# Lipids of glands isolated from mouse gastric antrum, positive-mode LC-MS

Gastric glands were released from mouse antrum tissue with EDTA in a sucrose and sorbitol buffer, pelleted and flash-frozen for untargeted lipidomics. Isolating the glands removes most of the muscle and connective tissue, leaving the epithelial units. Positive-mode electrospray favours choline-containing lipids.

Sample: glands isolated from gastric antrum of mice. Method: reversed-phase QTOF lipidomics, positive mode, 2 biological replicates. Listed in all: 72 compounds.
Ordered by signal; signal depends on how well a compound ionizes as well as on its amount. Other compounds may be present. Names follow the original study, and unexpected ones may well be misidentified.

PC P-34:2 or PC O-34:3
PC 36:3
PC P-34:1 or PC O-34:2
PC P-36:4 or PC O-36:5
SM 34:1;O2
PC 36:2
PC 34:2
PE P-36:4 or PE O-36:5
PC P-36:3 or PC O-36:4
PC 36:4
PC 32:0
PC 32:1
PC 38:5
PC 38:6
PC 40:6
PE O-38:5
SM 36:1;O2
PC 34:3
SM 38:1;O2
Cholesterol
PC O-32:0
PC 40:7
PC 30:0
PC 36:5
TG 52:5
PC O-38:5
TG 46:0
SM 34:2;O2
TG 54:6
PC 32:2
PC 35:2
PC 40:5
SM 34:0
PC 33:1
PC 40:8
SM 38:2;O2
TG 56:1
PC 37:4
PC 33:2
TG 60:2
SM 40:2;O2
TG 56:4
TG 52:6
SM 39:1;O2
TG 58:1
TG 56:6
TG 56:7
TG 56:8
LPC 20:0
SM 36:0;O2
PC 31:0
PC 35:3
PC 34:4
PC 37:2
PC O-40:6 or PC P-40:5
PC 37:3
SM 33:1;O2
TG 46:3
PC 35:4
PC O-40:7
PC 38:7
PC 30:1
SM 32:1;O2
PC 42:6
PC 42:5
PC 36:6
PC 28:0
PC 37:6
LPC 20:4
SM 32:2;O2
LacCer 18:1;O2/16:0
LPC 18:3

Ether-linked phosphatidylcholines are the most prominent lipids, and PC P-34:2 or O-34:3 leads clearly. Triacylglycerols and cholesterol are also detected. Lysophosphatidylcholines stay at very low levels.